EPHX1L, Epoxide hydrolase in Gallus gallus

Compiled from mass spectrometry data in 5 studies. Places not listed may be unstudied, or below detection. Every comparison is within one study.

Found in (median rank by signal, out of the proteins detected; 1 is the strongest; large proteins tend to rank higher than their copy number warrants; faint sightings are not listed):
- liver	rank 53 of 5300 (1 study)
- bursa of Fabricius (Gallus gallus with Reticuloendotheliosis virus)	rank 590 of 5600 (1 study)
- DT40 cells	rank 1400 of 5100 (2 studies, 700 to 2200)

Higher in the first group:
- chondrogenic micromass cultures from chicken embryonic limb bud chondroprogenitor cells; day 15 vs day 1 of chondrogenic culture: 2.7x (n=3)
- chondrogenic micromass cultures from chicken embryonic limb bud chondroprogenitor cells; day 6 vs day 1 of chondrogenic culture: 1.6x (n=3)